**RHTO_05382 – Peptidase S8 family protein, Rhodotorula toruloides [M7WMD1]**

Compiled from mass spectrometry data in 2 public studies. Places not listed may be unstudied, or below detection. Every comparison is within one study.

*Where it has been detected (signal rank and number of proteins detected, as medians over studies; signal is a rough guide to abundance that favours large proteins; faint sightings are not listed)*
  cultured cells  rank 1100 of 2600 (2 studies, 1100 to 1200)

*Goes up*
  120 h stationary phase vs 48 h exponential phase [Rhodotorula toruloides cells grown on xylose in batch bioreactors]: 2.8-fold (n=3)
  168 h late stationary phase vs 48 h exponential phase [Rhodotorula toruloides cells grown on xylose in batch bioreactors]: 2.9-fold (n=3)